# RNA Binding Motif protein homolog (rbm-28), Caenorhabditis elegans

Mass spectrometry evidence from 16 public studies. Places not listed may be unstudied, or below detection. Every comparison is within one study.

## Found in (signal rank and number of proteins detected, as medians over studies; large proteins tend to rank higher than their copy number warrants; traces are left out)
- young adult; rank 970 of 5200 (2 studies, 360 to 1600)
- gonad; rank 1100 of 2500 (1 study)
- whole animal; rank 1600 of 5000 (3 studies, 1300 to 2100)
- intestine; rank 990 of 1800 (1 study)
- whole organism; rank 1800 of 3800 (5 studies, 530 to 3500)
- whole body; rank 2300 of 5100 (4 studies, 1500 to 3100)
- larva; rank 2200 of 3300 (1 study)

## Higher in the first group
- L3 larvae (exiting dauer) vs dauer larvae, in whole daf-2(e1370) mutant Caenorhabditis elegans larvae: quantified only in L3 larva (n=3)
- ncl-1 RNAi vs control RNAi at adult day 2, in whole adult Caenorhabditis elegans worms fed E. coli HT115: 1.7x (n=5)
- ncl-1 RNAi vs control RNAi at adult day 6, in whole adult Caenorhabditis elegans worms fed E. coli HT115: 2.5x (n=5)
- ncl-1 RNAi vs control RNAi at adult day 12, in whole adult Caenorhabditis elegans worms fed E. coli HT115: 2.5x (n=5)

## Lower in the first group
- UV-B (60 mJ/cm2, 6 h) vs mock treatment, in whole L1 larvae of Caenorhabditis elegans (wild type N2): 1.7x (n=5)
- UV-B (60 mJ/cm2, 6 h) vs mock treatment, in whole L1 larvae of Caenorhabditis elegans lin-52(n771) mutants: 1.5x (n=5)
- tif-1A RNAi vs control RNAi at adult day 12, in whole adult Caenorhabditis elegans worms fed E. coli HT115: 1.7x (n=5)
- adult day 12 vs adult day 2, both control RNAi, in whole adult Caenorhabditis elegans worms fed E. coli HT115: 2.4x (n=5)

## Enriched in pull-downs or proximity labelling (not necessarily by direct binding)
- UFD-3 TurboID pull-down vs no TurboID control, in streptavidin pull-downs from Caenorhabditis elegans worms: 5.1x (n=3)
- UV-crosslinked vs non-crosslinked oligo(dT) capture, wild type, in oligo(dT) pull-downs from young adult wild-type Caenorhabditis elegans worms: 13x (n=2)
- UV-crosslinked vs non-crosslinked oligo(dT) capture, vhl-1(ok161) mutant, in oligo(dT) pull-downs from young adult vhl-1(ok161) mutant Caenorhabditis elegans worms: 12x (n=2)